== XP_020935759.1, nucleosome assembly protein 1-like 4 isoform X2 in Sus scrofa ==

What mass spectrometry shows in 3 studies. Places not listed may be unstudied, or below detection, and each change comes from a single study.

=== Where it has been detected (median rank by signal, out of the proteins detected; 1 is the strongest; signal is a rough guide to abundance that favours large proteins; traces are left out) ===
- muscle satellite cells  #570 of 2700 (1 study)
- skeletal muscle (upper arm)  #500 of 1600 (1 study)
- skeletal muscle (thigh)  #540 of 1700 (1 study)
- skeletal muscle  #580 of 1800 (2 studies, 560 to 600)
- heart  #580 of 1700 (1 study)
- biceps femoris muscle  #460 of 910 (1 study)
- triceps brachii muscle  #480 of 950 (1 study)